**Rattus norvegicus Sqrdl – Sqrdl protein**

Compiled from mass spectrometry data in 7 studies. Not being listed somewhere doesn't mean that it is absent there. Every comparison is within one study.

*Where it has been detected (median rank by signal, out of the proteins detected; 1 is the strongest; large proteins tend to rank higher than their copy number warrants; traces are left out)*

R28 cells	#440 of 4200 (1 study)
cardiomyocytes	#940 of 5500 (1 study)
neurointermediate lobe of pituitary	#1400 of 7800 (1 study)
spermatids	#1200 of 4200 (1 study)
spermatocytes	#1400 of 4300 (1 study)
right ventricle	#1800 of 5300 (1 study)
left ventricle	#1800 of 5400 (1 study)
left atrium	#1900 of 5600 (1 study)
right atrium	#2000 of 5700 (1 study)
Sertoli cells	#2100 of 4400 (1 study)

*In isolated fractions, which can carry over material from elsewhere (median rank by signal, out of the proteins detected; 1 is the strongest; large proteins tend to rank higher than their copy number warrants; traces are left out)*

L6 myoblasts, membranes	#1100 of 6200 (1 study)

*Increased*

neonatal rat ventricular myocytes in culture | Tbx18 transduction vs GFP transduction | 1.8-fold (n=5)

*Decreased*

membrane-enriched fraction of rat L6 myoblast cell line differentiated into myotubes | 3 days of differentiation vs undifferentiated myoblasts | 1.3-fold (n=3)